Rattus norvegicus Ddx43 RNA helicase [M0R9C6]

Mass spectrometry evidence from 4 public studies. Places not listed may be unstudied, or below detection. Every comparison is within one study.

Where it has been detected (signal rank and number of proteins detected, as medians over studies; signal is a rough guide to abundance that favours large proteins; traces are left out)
testis	rank 1700 of 5600 (1 study)
prostate	rank 1600 of 3900 (1 study)
lung	rank 2200 of 5100 (1 study)
spermatids	rank 2200 of 4200 (1 study)
spermatocytes	rank 2400 of 4300 (1 study)
trigeminal ganglion	rank 3000 of 4800 (1 study)

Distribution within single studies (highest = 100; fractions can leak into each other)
lung 100, testis 38, kidney 19

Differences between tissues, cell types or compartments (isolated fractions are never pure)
lung vs kidney [Rattus norvegicus]: 4.8× higher (n=4)
testis vs kidney [Rattus norvegicus]: 2× higher (n=4)